## Mycobacterium tuberculosis eccD1, ESX-1 secretion system protein EccD1 [P9WNQ7]

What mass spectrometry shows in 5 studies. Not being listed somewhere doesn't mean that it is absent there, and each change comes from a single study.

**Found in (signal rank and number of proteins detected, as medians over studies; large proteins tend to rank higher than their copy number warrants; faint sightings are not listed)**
- cultured cells  #990 of 2500 (5 studies, 390 to 1300)

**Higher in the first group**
- Mycobacterium tuberculosis H37Ra cells grown in 7H9 medium with OADC | corramycin (0.125x MIC, 5 d) vs DMSO | 1.6-fold (n=4)

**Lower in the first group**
- cell lysate of Mycobacterium tuberculosis clinical isolate S169 cultures | acid stress pH 4.5 vs pH 6.5 | 1.6-fold (n=3)